**Staphylococcus aureus lytH – Probable cell wall amidase LytH**

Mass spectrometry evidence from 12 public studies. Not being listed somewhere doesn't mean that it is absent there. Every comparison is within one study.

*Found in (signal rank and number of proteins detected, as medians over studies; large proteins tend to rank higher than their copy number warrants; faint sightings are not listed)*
cultured cells	rank 840 of 1600 (8 studies, middle half 660 to 1000)

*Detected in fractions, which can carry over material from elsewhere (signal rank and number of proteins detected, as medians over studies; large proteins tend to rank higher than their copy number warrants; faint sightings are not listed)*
cultured cells, cell surface	rank 89 of 510 (1 study)

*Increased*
growth in milk vs growth on bovine serum — Staphylococcus aureus JE2 (MRSA) cultures grown on agar — 2.6× (n=5)

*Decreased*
monensin-resistant mutant 3 vs susceptible parent strain — Staphylococcus aureus USA300 JE2 strains grown in Mueller-Hinton broth — 1.3× (n=2)
6 µM L15 (5 h) vs DMSO — Staphylococcus aureus USA300 Lac (JE2) cells — 2× (n=4)
16 h vs 3 h of growth — cells of Staphylococcus aureus USA300 LAC grown in TSB — 2.1× (n=4)
16 h vs 3 h of growth — secreted proteins from Staphylococcus aureus USA300 LAC cultures grown in TSB — 1.6× (n=4)
growth on bovine serum vs growth on BHI — Staphylococcus aureus JE2 (MRSA) cultures grown on agar — 1.6× (n=5)